**PADG_11711 (RNA helicase), Paracoccidioides brasiliensis**

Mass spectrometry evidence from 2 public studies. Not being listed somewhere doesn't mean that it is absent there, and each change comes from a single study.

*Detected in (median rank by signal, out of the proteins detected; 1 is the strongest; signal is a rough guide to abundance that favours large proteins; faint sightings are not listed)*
* cultured cells [#130 of 1800 (1 study)]
* yeast cells [#190 of 1200 (1 study)]

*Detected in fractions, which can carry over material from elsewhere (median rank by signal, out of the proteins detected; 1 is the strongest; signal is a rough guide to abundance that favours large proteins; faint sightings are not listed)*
* cultured cells, extracellular vesicles [#120 of 660 (1 study)]